== Metabolites identified in Arabidopsis thaliana tt4-2 plants expressing kava styrylpyrone synthase 2 ==

Kava (Piper methysticum) styrylpyrone synthases are type III polyketide synthases that make the pyrone core of kavalactones from a cinnamoyl-CoA starter and two malonyl-CoA units. In this line, kava styrylpyrone synthase 2 was expressed in the Arabidopsis tt4-2 mutant, which lacks its own chalcone synthase and makes no flavonoids.

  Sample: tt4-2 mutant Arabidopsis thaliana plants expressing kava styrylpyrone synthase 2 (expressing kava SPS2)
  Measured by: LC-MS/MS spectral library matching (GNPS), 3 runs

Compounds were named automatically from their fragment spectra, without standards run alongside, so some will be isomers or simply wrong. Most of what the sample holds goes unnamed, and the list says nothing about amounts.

Molecule	Runs seen in
7-Methylsulfinylheptyl isothiocyanate	3/3
Agmatine	3/3
Arginine	3/3
Asp-Phe	3/3
Asparaginyl-phenylalanine	3/3
Aspartic acid	3/3
Glutamic acid	3/3
Glutamine	3/3
Loliolide	3/3
Methionine	3/3
N-Acetyltryptophan	3/3
Pantothenic acid	3/3
Sinapic acid	3/3
Spermidine	3/3
Spermine	3/3
Sulforaphane	3/3
Syringaldehyde	3/3
Tyrosine	3/3
Citric acid	2/3
Dihydroactinidiolide	2/3
Indole-3-carboxylic acid	2/3
Sinapoyl malate	2/3

Dihydrokaempferol is not among the matches, as expected for a background without chalcone synthase activity. The matches are dominated by amino acids, polyamines, sinapate derivatives and the glucosinolate breakdown products sulforaphane and 7-methylsulfinylheptyl isothiocyanate. No styrylpyrone was among the library matches, possibly because such compounds are poorly represented in spectral libraries.